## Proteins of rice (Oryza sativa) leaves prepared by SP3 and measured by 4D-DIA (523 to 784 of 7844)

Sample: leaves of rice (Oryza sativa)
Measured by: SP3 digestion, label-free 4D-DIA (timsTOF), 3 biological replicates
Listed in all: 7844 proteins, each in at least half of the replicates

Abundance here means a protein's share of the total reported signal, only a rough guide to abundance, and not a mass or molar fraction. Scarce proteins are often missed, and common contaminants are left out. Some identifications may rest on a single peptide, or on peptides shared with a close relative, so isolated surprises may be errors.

| rank | gene | name | abundance (ppm) |
| --- | --- | --- | --- |
| 523 | Os05g0155601 | Importin subunit alpha-1b | 370 |
| 524 | LOC_Os11g06390 | Actin | 370 |
| 525 | OsJ_00159 | Fructose-bisphosphate aldolase | 370 |
| 526 | P0625E02.119 | Xylose isomerase | 370 |
| 527 | Os09g0465600 | Glucose-6-phosphate isomerase | 370 |
| 528 | Os12g0569100 | Os12g0569100 protein | 370 |
| 529 | Os04g0473400 | 60S ribosomal protein L6 | 370 |
| 530 | OsJ_20591 | NADH:flavin oxidoreductase/NADH oxidase N-terminal domain-containing protein | 360 |
| 531 | Os06g0643900 | Purple acid phosphatase | 360 |
| 532 | Os08g0440100 | Os08g0440100 protein | 360 |
| 533 | HXK5 | Hexokinase-5 | 360 |
| 534 | ACLA-3 | ATP-citrate synthase alpha chain protein 3 | 360 |
| 535 | Os12g0632700 | Malate dehydrogenase, glyoxysomal | 360 |
| 536 | Os05g0543200 | Os05g0543200 protein | 360 |
| 537 | Os03g0141000 | Os03g0141000 protein | 360 |
| 538 | Os02g0588500 | glycerophosphodiester phosphodiesterase | 360 |
| 539 | Os12g0443700 | proline--tRNA ligase | 360 |
| 540 | Os07g0664300 | Os07g0664300 protein | 360 |
| 541 | OsJ_19022 | Proteasome subunit alpha type | 360 |
| 542 | Os02g0229000 | 40S ribosomal protein S24 | 360 |
| 543 | PLD1 | Phospholipase D alpha 1 | 350 |
| 544 | GER2 | Germin-like protein 8-3 | 350 |
| 545 | OJ1705_E12.26 | Citrate synthase | 350 |
| 546 | OsJ_19397 | Large ribosomal subunit protein eL28 | 350 |
| 547 | P0474G09.113 | Eukaryotic translation initiation factor 3 subunit C | 350 |
| 548 | OSJNBa0010I09.4 | Photosystem I reaction center subunit III | 350 |
| 549 | Os04g0398500 | Cytochrome b-c1 complex subunit Rieske, mitochondrial | 350 |
| 550 | CAD8A | Probable cinnamyl alcohol dehydrogenase 8A | 350 |
| 551 | SC34 | Large ribosomal subunit protein uL16z | 350 |
| 552 | Os05g0157200 | Os05g0157200 protein | 350 |
| 553 | Os03g0610650 | Serpin-ZXA | 350 |
| 554 | Os06g0547400 | Peroxidase | 350 |
| 555 | OsJ_02775 | Carbonic anhydrase | 350 |
| 556 | PDX11 | Probable pyridoxal 5'-phosphate synthase subunit PDX1.1 | 350 |
| 557 | GLB | Nitrogen regulatory protein P-II homolog | 350 |
| 558 | OsJ_15419 | C2 domain-containing protein | 350 |
| 559 | OsJ_12660 | Translation elongation factor IF5A C-terminal domain-containing protein | 350 |
| 560 | Cht8 | Chitinase 8 | 350 |
| 561 | Os10g0493600 | Alpha-galactosidase | 340 |
| 562 | P0575F10.14 | NADPH-dependent mannose 6-phosphate reductase | 340 |
| 563 | Os07g0664200 | Os07g0664200 protein | 340 |
| 564 | Os10g0109300 | Peroxidase | 340 |
| 565 | Os06g0247800 | dynamin GTPase | 340 |
| 566 | Os08g0562700 | Puromycin-sensitive aminopeptidase | 340 |
| 567 | RPS20 | Small ribosomal subunit protein uS10 | 340 |
| 568 | Os05g0388600 | Os05g0388600 protein | 340 |
| 569 | ACT1 | Actin-1 | 340 |
| 570 | OPR7 | 12-oxophytodienoate reductase 7 | 340 |
| 571 | Os03g0337800 | Ribosomal protein L19 | 340 |
| 572 | OsJ_25852 | Succinate dehydrogenase [ubiquinone] iron-sulfur subunit, mitochondrial | 340 |
| 573 | Os06g0157000 | Os06g0157000 protein | 340 |
| 574 | Os03g0804800 | CCT-theta | 340 |
| 575 | Os01g0106400 | Isoflavone reductase | 340 |
| 576 | Os03g0760700 | aspartate-semialdehyde dehydrogenase | 340 |
| 577 | Os06g0221200 | Annexin | 330 |
| 578 | Os04g0165700 | Cysteine synthase | 330 |
| 579 | ACT7 | Actin-7 | 330 |
| 580 | Os08g0120500 | MA3 domain-containing protein | 330 |
| 581 | P0475E07.126 | phosphoglucomutase (alpha-D-glucose-1,6-bisphosphate-dependent) | 330 |
| 582 | OsJ_16505 | MPN domain-containing protein | 330 |
| 583 | APY3 | Probable apyrase 3 | 330 |
| 584 | Os01g0916400 | Os01g0916400 protein | 330 |
| 585 | Os02g0732200 | RING-type E3 ubiquitin transferase | 330 |
| 586 | Os06g0103500 | Acyl-coenzyme A oxidase | 330 |
| 587 | TPR2 | Protein TOPLESS-RELATED PROTEIN 2 | 330 |
| 588 | OsJ_08078 | ornithine carbamoyltransferase | 330 |
| 589 | OsJ_13042 | S5 DRBM domain-containing protein | 330 |
| 590 | OSJNBa0076I16.25-1 | DUF1618 domain-containing protein | 330 |
| 591 | Os05g0274900 | Ribosomal protein L15 | 330 |
| 592 | Os01g0720500 | Chlorophyll a-b binding protein, chloroplastic | 330 |
| 593 | TIP1-2 | Probable aquaporin TIP1-2 | 330 |
| 594 | PPDK2 | Pyruvate, phosphate dikinase 2 | 330 |
| 595 | Os03g0332400 | hydroxyacylglutathione hydrolase | 330 |
| 596 | OsJ_26502 | W2 domain-containing protein | 330 |
| 597 | Os03g0279400 | Arginine biosynthesis bifunctional protein ArgJ, chloroplastic | 330 |
| 598 | Os04g0270100 | Os04g0270100 protein | 330 |
| 599 | OsJ_30005 | Proteasome subunit beta | 330 |
| 600 | C4HL | Trans-cinnamate 4-monooxygenase | 330 |
| 601 | OsJ_07840 | tripeptidyl-peptidase II | 320 |
| 602 | Os08g0398700 | Aminopeptidase M1-B | 320 |
| 603 | PSBS1 | Photosystem II 22 kDa protein 1, chloroplastic | 320 |
| 604 | Os12g0607100 | protein-synthesizing GTPase | 320 |
| 605 | Os08g0117300 | Small ribosomal subunit protein uS15y | 320 |
| 606 | OJ1457_D07.102 | ATP synthase delta' chain, mitochondrial | 320 |
| 607 | NSF | Vesicle-fusing ATPase | 320 |
| 608 | OsJ_13062 | Mitochondrial Rho GTPase | 320 |
| 609 | Os05g0582800 | Carboxypeptidase | 320 |
| 610 | ADF4 | Actin-depolymerizing factor 4 | 320 |
| 611 | A7J2C3 | fructose-bisphosphatase | 320 |
| 612 | Os01g0618100 | Os01g0618100 protein | 320 |
| 613 | OsJ_10316 | Uncharacterized protein | 320 |
| 614 | CEBIP | Chitin elicitor-binding protein | 320 |
| 615 | Os04g0687100 | inorganic diphosphatase | 320 |
| 616 | PPDK1 | Pyruvate, phosphate dikinase 1, chloroplastic | 310 |
| 617 | OsJ_01438 | Carbohydrate-binding-like fold | 310 |
| 618 | HXK6 | Hexokinase-6 | 310 |
| 619 | ALDH5F1 | Succinate-semialdehyde dehydrogenase, mitochondrial | 310 |
| 620 | OsJ_10647 | non-reducing end alpha-L-arabinofuranosidase | 310 |
| 621 | Os02g0102900 | Os02g0102900 protein | 310 |
| 622 | Os08g0475400 | Os08g0475400 protein | 310 |
| 623 | OsJ_21455 | Dihydrolipoamide acetyltransferase component of pyruvate dehydrogenase complex | 310 |
| 624 | Os09g0115400 | Polyadenylate-binding protein | 310 |
| 625 | GLO4 | Peroxisomal (S)-2-hydroxy-acid oxidase GLO4 | 310 |
| 626 | Os07g0246300 | Os07g0246300 protein | 310 |
| 627 | Os12g0234800 | Urease | 310 |
| 628 | Os01g0106300 | Isoflavone reductase | 310 |
| 629 | Os01g0128400 | Os01g0128400 protein | 310 |
| 630 | OJ1077_A12.23 | Peroxidase | 310 |
| 631 | PAF1 | Proteasome subunit alpha type-1 | 310 |
| 632 | CYP78A11 | Cytochrome P450 78A11 | 310 |
| 633 | Os08g0156800 | Large ribosomal subunit protein eL34 | 310 |
| 634 | Os05g0375400 | 'putative beta-1,3-glucanase | 310 |
| 635 | Os10g0528400 | glutathione transferase | 310 |
| 636 | PIP2-3 | Probable aquaporin PIP2-3 | 310 |
| 637 | Os09g0347700 | Os09g0347700 protein | 310 |
| 638 | Os12g0169700 | Os12g0169700 protein | 310 |
| 639 | Os02g0525900 | Acetyl-coenzyme A synthetase | 300 |
| 640 | Os09g0438700 | Chaperonin 21 | 300 |
| 641 | Os08g0503200 | glycerophosphodiester phosphodiesterase | 300 |
| 642 | COPT5.1 | Copper transporter 5.1 | 300 |
| 643 | Os07g0251200 | Os07g0251200 protein | 300 |
| 644 | Os01g0327100 | Peroxidase | 300 |
| 645 | Os11g0174000 | Coatomer subunit beta-1 | 300 |
| 646 | Os04g0117800 | Os04g0117800 protein | 300 |
| 647 | OJ1754_E06.16 | Ethylene-responsive small GTP-binding protein | 300 |
| 648 | OsJ_24930 | eRF1 domain-containing protein | 300 |
| 649 | Os08g0187800 | Glucose-6-phosphate/phosphate translocator | 300 |
| 650 | Os02g0830100 | oligopeptidase A | 300 |
| 651 | CHLP | Geranylgeranyl diphosphate reductase, chloroplastic | 300 |
| 652 | OSL2 | Gamma-aminobutyrate transaminase 1, mitochondrial | 300 |
| 653 | Os05g0566500 | Eukaryotic translation initiation factor 3 subunit D | 300 |
| 654 | Os10g0456100 | Os10g0456100 protein | 300 |
| 655 | P0585H11.104 | Dirigent protein | 300 |
| 656 | Os03g0411300 | Expressed protein | 290 |
| 657 | Os10g0503500 | Malic enzyme | 290 |
| 658 | Os01g0542000 | Os01g0542000 protein | 290 |
| 659 | Os08g0538000 | glycine--tRNA ligase | 290 |
| 660 | OsJ_30764 | Aldose 1-epimerase | 290 |
| 661 | Os01g0652600 | Ketol-acid reductoisomerase | 290 |
| 662 | OsJ_16095 | 26S proteasome non-ATPase regulatory subunit 1 homolog | 290 |
| 663 | SPS4 | Probable sucrose-phosphate synthase 4 | 290 |
| 664 | OsJ_26917 | Eukaryotic translation initiation factor 3 subunit D | 290 |
| 665 | Os03g0134900 | glutathione transferase | 290 |
| 666 | ROMT-17 | Tricin synthase 2 | 290 |
| 667 | Os08g0435900 | Chlorophyll a-b binding protein, chloroplastic | 290 |
| 668 | OsJ_36559 | Uncharacterized protein | 290 |
| 669 | Os11g0484000 | Probable bifunctional methylthioribulose-1-phosphate dehydratase/enolase-phosphatase E1 | 290 |
| 670 | Os01g0673600 | Os01g0673600 protein | 290 |
| 671 | Os04g0414700 | OJ991214_12.3 protein | 290 |
| 672 | OSJNBa0091J19.1 | Inosine-5'-monophosphate dehydrogenase | 290 |
| 673 | OJ1596_C06.3 | formate--tetrahydrofolate ligase | 290 |
| 674 | Os02g0167700 | Os02g0167700 protein | 290 |
| 675 | OsJ_30905 | V-type proton ATPase subunit a | 290 |
| 676 | OJ1297_C09.31 | Proteasome subunit beta | 290 |
| 677 | Os03g0355600 | Beta-adaptin-like protein | 290 |
| 678 | GLN2 | Glutamine synthetase, chloroplastic | 290 |
| 679 | OSJNBa0094F01.24 | 60S ribosomal protein L1 | 280 |
| 680 | orfB | H(+)-transporting two-sector ATPase | 280 |
| 681 | Os02g0729400 | Os02g0729400 protein | 280 |
| 682 | OsJ_26862 | indole-3-glycerol-phosphate synthase | 280 |
| 683 | Os05g0438800 | Actin 1 | 280 |
| 684 | Os11g0595200 | Os11g0595200 protein | 280 |
| 685 | Os11g0128800 | Homoserine dehydrogenase | 280 |
| 686 | Os01g0713200 | Beta-1,3-glucanase | 280 |
| 687 | Os01g0283100 | Os01g0283100 protein | 280 |
| 688 | FAH | Fumarylacetoacetase | 280 |
| 689 | Os01g0814900 | NADH-cytochrome b5 reductase | 280 |
| 690 | VLN2 | Villin-2 | 280 |
| 691 | Os04g0535600 | beta-fructofuranosidase | 280 |
| 692 | OJ1562_B11.134 | Os07g0575900 protein | 280 |
| 693 | Os02g0634500 | ATP-dependent Clp protease proteolytic subunit | 280 |
| 694 | Os03g0851300 | Os03g0851300 protein | 280 |
| 695 | Os02g0209000 | Putative coatomer subunit beta'-3 | 280 |
| 696 | Os07g0532800 | Aspartic proteinase nepenthesin I | 280 |
| 697 | Os10g0411800 | Os10g0411800 protein | 280 |
| 698 | ACC2 | Acetyl-CoA carboxylase 2 | 280 |
| 699 | Os04g0643100 | OSJNBa0033G05.3 protein | 280 |
| 700 | Os07g0507000 | Probable protein phosphatase 2C 62 | 280 |
| 701 | P0006C08.29-1 | Reticulon-like protein | 280 |
| 702 | LOC_Os12g16220 | Isoflavone reductase, putative, expressed | 280 |
| 703 | P0025D09.105-1 | Os07g0418000 protein | 280 |
| 704 | Os08g0295300 | threonine--tRNA ligase | 280 |
| 705 | Os04g0670200 | Oryzain beta chain | 270 |
| 706 | OsJ_21855 | 3-hydroxyisobutyryl-CoA hydrolase | 270 |
| 707 | OJ1288_D09.22 | Ras-GTPase-activating protein binding protein 1 | 270 |
| 708 | PIP2-6 | Probable aquaporin PIP2-6 | 270 |
| 709 | Os05g0230600 | ER membrane protein complex subunit 1 | 270 |
| 710 | OSJNBb0064P21.1 | Histone H4 | 270 |
| 711 | OJ1656_E11.129 | Os07g0174900 protein | 270 |
| 712 | Os04g0613700 | cDNA clone:J013000B13, full insert sequence | 270 |
| 713 | Os07g0503300 | Glycosyltransferase | 270 |
| 714 | Os12g0568800 | Os12g0568800 protein | 270 |
| 715 | Os06g0256500 | Glucose-6-phosphate isomerase, cytosolic B | 270 |
| 716 | 4CL3 | 4-coumarate--CoA ligase 3 | 270 |
| 717 | Os05g0317200 | 4-coumarate--CoA ligase | 270 |
| 718 | Os04g0643300 | beta-ketoacyl-[acyl-carrier-protein] synthase III | 270 |
| 719 | Os05g0556100 | Os05g0556100 protein | 270 |
| 720 | Os09g0467200 | glutathione transferase | 270 |
| 721 | OsJ_32540 | Pyruvate kinase | 270 |
| 722 | Os03g0198400 | serine--tRNA ligase | 270 |
| 723 | Os03g0307400 | Os03g0307400 protein | 270 |
| 724 | HIR1 | Hypersensitive-induced response protein 1 | 270 |
| 725 | OsJ_08115 | Heat shock 70 kDa protein 17 | 270 |
| 726 | CML7 | Probable calcium-binding protein CML7 | 260 |
| 727 | BIP2 | Heat shock 70 kDa protein BIP2 | 260 |
| 728 | Os02g0821200 | Large ribosomal subunit protein eL28 | 260 |
| 729 | OJ1340_C08.130 | Os07g0639600 protein | 260 |
| 730 | Os05g0503300 | assimilatory sulfite reductase (ferredoxin) | 260 |
| 731 | LYSA | Probable diaminopimelate decarboxylase, chloroplastic | 260 |
| 732 | Os12g0548300 | Nucleoside diphosphate kinase | 260 |
| 733 | OsJ_00217 | Uncharacterized protein | 260 |
| 734 | RHD3 | Protein ROOT HAIR DEFECTIVE 3 | 260 |
| 735 | Os05g0311000 | Coatomer subunit delta-2 | 260 |
| 736 | PAP2 | Probable plastid-lipid-associated protein 2, chloroplastic | 260 |
| 737 | Os07g0187700 | Os07g0187700 protein | 260 |
| 738 | Os01g0587000 | Probable V-type proton ATPase subunit d | 260 |
| 739 | Os02g0720900 | Os02g0720900 protein | 260 |
| 740 | Os08g0139200 | NAD(P)H dehydrogenase (quinone) | 260 |
| 741 | OsJ_12866 | Cullin family profile domain-containing protein | 260 |
| 742 | Os07g0201100 | Coatomer subunit gamma-2 | 260 |
| 743 | OJ1136_A10.112 | GMP synthase [glutamine-hydrolyzing] | 260 |
| 744 | IPK2 | Inositol polyphosphate multikinase IPK2 | 260 |
| 745 | CAD1 | Probable cinnamyl alcohol dehydrogenase 1 | 260 |
| 746 | Os01g0265100 | ADP-ribosylation factor | 260 |
| 747 | petC | Cytochrome b6-f complex iron-sulfur subunit, chloroplastic | 260 |
| 748 | LKHA4 | Leucine aminopeptidase | 260 |
| 749 | OsJ_29619 | Peptidase C1A papain C-terminal domain-containing protein | 260 |
| 750 | P0505D12.9-1 | Uricase | 260 |
| 751 | Os09g0258600 | Os09g0258600 protein | 260 |
| 752 | Os10g0140200 | Alpha-mannosidase | 260 |
| 753 | OsJ_16670 | RCK N-terminal domain-containing protein | 260 |
| 754 | Os01g0276100 | Isocitrate dehydrogenase | 260 |
| 755 | PDIL5-2 | Protein disulfide isomerase-like 5-2 | 260 |
| 756 | OsJ_02950 | FAS1 domain-containing protein | 260 |
| 757 | OsJ_02872 | Long-chain-fatty-acid--CoA ligase | 260 |
| 758 | Os01g0937100 | Os01g0937100 protein | 260 |
| 759 | Os01g0722800 | 4-hydroxy-4-methyl-2-oxoglutarate aldolase | 260 |
| 760 | Os03g0576700 | 60S ribosomal protein L13 | 260 |
| 761 | OsJ_10916 | Branched-chain-amino-acid aminotransferase-like protein 1 | 260 |
| 762 | OSJNBb0027B08.7 | phosphoribosylformylglycinamidine cyclo-ligase | 260 |
| 763 | Os11g0186200 | Aldehyde dehydrogenase | 250 |
| 764 | P0046D03.138 | Prohibitin | 250 |
| 765 | HDH | Histidinol dehydrogenase, chloroplastic | 250 |
| 766 | Os01g0143300 | Os01g0143300 protein | 250 |
| 767 | OsJ_16146 | Uncharacterized protein | 250 |
| 768 | Os05g0104800 | Eukaryotic translation initiation factor 3 subunit F | 250 |
| 769 | Os06g0508700 | Probable methionine--tRNA ligase | 250 |
| 770 | Os03g0800700 | Thioredoxin H2-2 | 250 |
| 771 | OsJ_23088 | Photosystem II 10 kDa polypeptide, chloroplastic | 250 |
| 772 | Os01g0139200 | Os01g0139200 protein | 250 |
| 773 | ACT2 | Actin-2 | 250 |
| 774 | Os02g0736400 | dihydropyrimidine dehydrogenase (NADP(+)) | 250 |
| 775 | DHAR2 | Probable glutathione S-transferase DHAR2, chloroplastic | 250 |
| 776 | P0503D09.102 | NADH dehydrogenase [ubiquinone] flavoprotein 1, mitochondrial | 250 |
| 777 | P0026H03.3-1 | Chlorophyll a-b binding protein, chloroplastic | 250 |
| 778 | Os05g0163000 | arginine--tRNA ligase | 250 |
| 779 | Os02g0753800 | Annexin | 250 |
| 780 | Os07g0173700 | Os07g0173700 protein | 250 |
| 781 | Os05g0295800 | Lactoylglutathione lyase | 250 |
| 782 | PIP1-1 | Aquaporin PIP1-1 | 250 |
| 783 | OsJ_15076 | Prohibitin | 250 |
| 784 | NCL1 | Sodium/calcium exchanger NCL1 | 250 |